Title: Homo sapiens MPO Myeloperoxidase (entries 1 to 186 of 373)

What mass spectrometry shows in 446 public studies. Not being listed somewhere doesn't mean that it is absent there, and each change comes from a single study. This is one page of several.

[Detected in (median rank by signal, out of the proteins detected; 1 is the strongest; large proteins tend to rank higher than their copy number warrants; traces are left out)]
- PLB-985 cells: #1 of 5900 (1 study)
- low-density neutrophils: #1 of 3200 (1 study)
- ML-2 cells: #2 of 5800 (1 study)
- ME-1 cells: #2 of 5800 (1 study)
- Kasumi-1 cells: #2 of 5000 (2 studies, 1 to 4)
- vertebra: #3 of 5700 (1 study)
- CD34+ bone marrow cells: #3 of 4100 (1 study)
- peripheral blood leukocytes: #3 of 4100 (1 study)
- intervertebral disc (Homo sapiens with Mycobacterium tuberculosis): #2 of 1400 (1 study)
- SIG-M5 cells: #5 of 5800 (1 study)
- peripheral blood leukemia cells: #5 of 5600 (3 studies, 4 to 6)
- peripheral blood AML blasts: #5 of 5500 (1 study)
- pelvis: #5 of 5400 (1 study)
- HL-60 cells: #5 of 3800 (5 studies, 1 to 24)
- bone marrow leukemic blasts: #4 of 2200 (1 study)
- blood neutrophils: #6 of 3500 (10 studies, middle half 4 to 9)
- pelvis bone marrow: #9 of 5500 (1 study)
- leukocytes: #4 of 880 (1 study)
- neutrophils: #8 of 2900 (5 studies, 2 to 18)
- NB4 cells: #10 of 4900 (2 studies, 6 to 15)
- PL-21 cells: #12 of 5700 (1 study)
- vertebra bone marrow: #12 of 5400 (1 study)
- acute myeloid leukemia cells: #11 of 4300 (1 study)
- gingival crevicular fluid: #5 of 880 (1 study)
- white blood cells: #8 of 2100 (2 studies, 7 to 9)
- leukemic stem/progenitor cells: #19 of 7800 (1 study)
- monocytes (Homo sapiens with Zika virus): #12 of 2800 (1 study)
- kidney stone: #5 of 400 (1 study)
- bone marrow: #20 of 3800 (2 studies, 19 to 20)
- AML blasts: #24 of 5800 (2 studies, 7 to 42)
- dental calculus (microbial community with Homo sapiens): #3 of 86 (6 studies, 1 to 4)
- dental calculus: #2 of 38 (4 studies, 1 to 4)
- vertebral bone marrow: #9 of 760 (1 study)
- monocytes: #18 of 2900 (4 studies, 8 to 27)
- TEX cells: #28 of 6800 (1 study)
- skull bone marrow: #23 of 4300 (1 study)
- SKM-1 cells: #34 of 6000 (1 study)
- uterine fluid: #26 of 2400 (1 study)
- salivary gland stones: #8 of 190 (2 studies, 4 to 11)
- occipital artery: #36 of 4200 (1 study)
- skull: #38 of 4200 (2 studies, 8 to 68)
- thrombus: #25 of 1800 (2 studies, 18 to 32)
- intermediate monocytes: #49 of 4100 (1 study)
- gingival crevicular fluid (Homo sapiens with microbial community): #39 of 2500 (1 study)
- alveoli: #33 of 1400 (1 study)
- intervertebral disc: #34 of 1400 (1 study)
- temporal artery: #67 of 4200 (1 study)
- wound fluid: #30 of 750 (1 study)
- liver metastasis: #110 of 7000 (1 study)
- cervix: #33 of 460 (1 study)
- honeycomb cyst airway: #100 of 3500 (1 study)
- saliva (microbial community with Homo sapiens): #67 of 1200 (2 studies, 9 to 120)
- umbilical cord blood: #89 of 2200 (1 study)
- dental plaque (microbial community with Homo sapiens): #95 of 2500 (1 study)
- mural thrombus: #80 of 1700 (1 study)
- MUTZ-3 cells: #130 of 4200 (1 study)
- sputum: #64 of 960 (5 studies, 3 to 330)
- surgical drain fluid: #91 of 1700 (1 study)
- CD34+ hematopoietic stem/progenitor cells: #190 of 7000 (1 study)
- EOL-1 cells: #180 of 5900 (1 study)
- vertebral bone: #44 of 360 (1 study)
- nasal secretions: #91 of 1400 (1 study)
- epithelium overlying fibroblastic foci: #130 of 2500 (1 study)
- spleen: #150 of 3200 (1 study)
- drain fluid: #99 of 1500 (1 study)
- rectal cancer: #160 of 4000 (1 study)
- lung alveoli: #110 of 1700 (1 study)
- pancreatic tumor: #190 of 5100 (4 studies, 140 to 1200)
- pleura: #200 of 5500 (1 study)
- cerebrospinal fluid (Homo sapiens with Streptococcus pneumoniae): #35 of 160 (1 study)
- distal colon: #110 of 1600 (1 study)
- mobilized peripheral blood CD34+ cells: #260 of 8300 (1 study)
- bronchoalveolar lavage fluid: #130 of 1800 (5 studies, 32 to 550)
- bronchoalveolar lavage fluid (Homo sapiens with Severe acute respiratory syndrome coronavirus 2): #80 of 720 (1 study)
- small airway: #150 of 2600 (1 study)
- monocyte-derived dendritic cells: #150 of 2100 (1 study)
- saliva: #79 of 520 (15 studies, middle half 55 to 110)
- bile duct: #190 of 2800 (2 studies, 140 to 240)
- red blood cells: #81 of 480 (3 studies, 58 to 180)
- melanoma: #300 of 6100 (2 studies, 180 to 420)
- oral squamous cell carcinoma tissue: #160 of 1700 (1 study)
- peripheral blood mononuclear cells: #300 of 5900 (5 studies, 65 to 1600)
- feces: #99 of 610 (1 study)
- upper respiratory tract swabs (Homo sapiens with Severe acute respiratory syndrome coronavirus 2): #140 of 1200 (1 study)
- sonicate fluid: #190 of 1900 (2 studies, 150 to 230)
- gastric tumor tissue: #180 of 1500 (1 study)
- colorectal tumor: #290 of 4000 (5 studies, 110 to 930)
- fibroblastic foci: #210 of 2000 (2 studies, 120 to 290)
- lung adenocarcinoma: #330 of 4800 (2 studies, 230 to 420)
- uterosacral ligament: #140 of 870 (1 study)
- adrenal medulla: #240 of 2400 (1 study)
- metastatic pancreatic ductal adenocarcinoma tumor: #400 of 7000 (1 study)
- lung tumor: #330 of 4700 (5 studies, 200 to 790)
- oral squamous cell carcinoma: #350 of 4600 (1 study)
- stool microbiome (microbial community with Homo sapiens): #140 of 720 (1 study)
- proximal colon: #220 of 1600 (1 study)
- mature scar: #220 of 1400 (1 study)
- colon submucosa/wall: #330 of 3000 (1 study)
- stool: #120 of 370 (1 study)
- urine: #290 of 2000 (7 studies, 120 to 1300)
- gastric tumor stroma: #270 of 1500 (1 study)
- pancreatic tumor epithelium: #380 of 3200 (1 study)
- metastatic tumor: #320 of 2100 (1 study)
- tumor: #570 of 6200 (1 study)
- head and neck squamous cell carcinoma tumor: #710 of 9200 (1 study)
- pancreatic tumor stroma: #340 of 1900 (1 study)
- cerebral thrombus: #180 of 530 (1 study)
- synovial fluid: #180 of 490 (1 study)
- glomeruli: #510 of 3800 (2 studies, 280 to 730)
- nasal mucosa: #520 of 4000 (1 study)
- kidney: #510 of 3700 (4 studies, 32 to 2700)
- ileum: #500 of 3500 (1 study)
- abdominal aorta: #210 of 600 (1 study)
- craniopharyngioma: #520 of 3600 (1 study)
- feces (microbial community with Homo sapiens): #140 of 260 (5 studies, 64 to 400)
- bone marrow plasma cells: #620 of 4900 (2 studies, 480 to 770)
- mammary gland: #280 of 950 (1 study)
- CD4+ T cells: #350 of 1500 (2 studies, 92 to 600)
- lung: #520 of 3100 (9 studies, middle half 290 to 520)
- vagina (microbial community with Homo sapiens): #210 of 520 (1 study)
- gastric tumor tissue immune cells: #380 of 1600 (1 study)
- ovarian carcinoma: #630 of 4400 (1 study)
- blood: #460 of 2200 (2 studies, 410 to 510)
- chronic lymphocytic leukemia cells: #630 of 4000 (2 studies, 510 to 750)
- Mono-Mac-6 cells: #780 of 6000 (1 study)
- skin: #610 of 3600 (8 studies, middle half 310 to 1900)
- monocyte-derived mature dendritic cells (Homo sapiens with Human alphaherpesvirus 1): #650 of 3900 (1 study)
- monocyte-derived mature dendritic cells (Homo sapiens with Human alphaherpesvirus 2): #640 of 3900 (1 study)
- monocyte-derived mature dendritic cells: #660 of 3900 (1 study)
- carotid atherosclerotic plaque: #580 of 3000 (2 studies, 550 to 610)
- tear fluid and conjunctival cells: #360 of 1100 (1 study)
- lymph: #180 of 250 (1 study)
- stratum corneum: #670 of 3500 (1 study)
- synovial fibroblasts: #520 of 2200 (1 study)
- tumor interstitial fluid: #540 of 2200 (1 study)
- pancreatic stroma: #510 of 2000 (1 study)
- buccal epithelial cells: #240 of 440 (1 study)
- iPSC-derived neural stem cells (Homo sapiens with Zika virus): #440 of 1500 (1 study)
- thoracic aorta: #940 of 6800 (1 study)
- exocrine pancreas parenchyma: #570 of 2500 (1 study)
- AML cells: #870 of 5700 (3 studies, 11 to 1900)
- mature monocyte-derived dendritic cells: #710 of 3800 (1 study)
- glomerulus: #630 of 2900 (2 studies, 620 to 630)
- thyroid: #510 of 1900 (1 study)
- colon: #780 of 4400 (6 studies, 16 to 1800)
- iPSC-derived neural stem cells: #460 of 1500 (1 study)
- mature monocyte-derived dendritic cells (Homo sapiens with human herpesvirus 2): #740 of 3800 (1 study)
- prostate: #610 of 2500 (2 studies, 420 to 800)
- urinary bladder: #670 of 3100 (2 studies, 510 to 840)
- mature monocyte-derived dendritic cells (Homo sapiens with human herpesvirus 1): #760 of 3800 (1 study)
- iPSC-derived neural stem cells (Homo sapiens with Dengue virus): #480 of 1500 (1 study)
- subcutaneous adipose tissue: #880 of 4800 (2 studies, 670 to 1100)
- blood plasma: #400 of 930 (5 studies, 260 to 690)
- Burkitt lymphoma tumor: #910 of 4900 (1 study)
- CD4+CCR6+ T cells: #920 of 5000 (1 study)
- lymph node perfusate: #500 of 1500 (1 study)
- myocardium: #750 of 2800 (1 study)
- tear fluid: #700 of 2400 (7 studies, 210 to 1900)
- medulloblastoma: #1400 of 8200 (1 study)
- monocyte-derived macrophages: #900 of 3400 (5 studies, 380 to 3100)
- medulloblastoma tumor: #1400 of 8300 (1 study)
- blood serum: #470 of 890 (2 studies, 310 to 640)
- liver: #1100 of 4700 (19 studies, middle half 560 to 1700)
- outer annulus fibrosus: #630 of 1500 (1 study)
- municipal wastewater influent (microbial community with Homo sapiens): #1600 of 9000 (1 study)
- appendix: #730 of 2000 (1 study)
- breast: #970 of 3500 (4 studies, 600 to 2300)
- sperm: #1000 of 4000 (7 studies, 390 to 1800)
- MOLM-13 cells: #1300 of 5800 (3 studies, 350 to 4100)
- bile: #780 of 2000 (2 studies, 600 to 960)
- colorectal adenoma: #1300 of 5200 (2 studies, 330 to 2200)
- esophagus: #1200 of 4600 (2 studies, 110 to 2400)
- meninges: #990 of 2800 (2 studies, 520 to 1500)
- exocrine pancreas: #1400 of 5800 (2 studies, 1000 to 1900)
- heart left ventricle: #1600 of 6800 (2 studies, 1400 to 1800)
- endometrium: #1200 of 4000 (1 study)
- THP-1 cells: #1500 of 6100 (5 studies, 860 to 4800)
- intestine: #950 of 2400 (2 studies, 88 to 1800)
- ovarian tumor: #1700 of 7300 (3 studies, 570 to 3600)
- tonsil: #1200 of 3600 (2 studies, 1100 to 1300)
- carotid artery: #970 of 2200 (1 study)
- melanoma tumor: #1100 of 2700 (1 study)
- hematopoietic stem cells: #1300 of 3500 (1 study)
- olfactory mucosa: #1300 of 3300 (1 study)
- trigeminal ganglion: #1100 of 2300 (1 study)
- pancreas: #1500 of 4500 (3 studies, 1500 to 1900)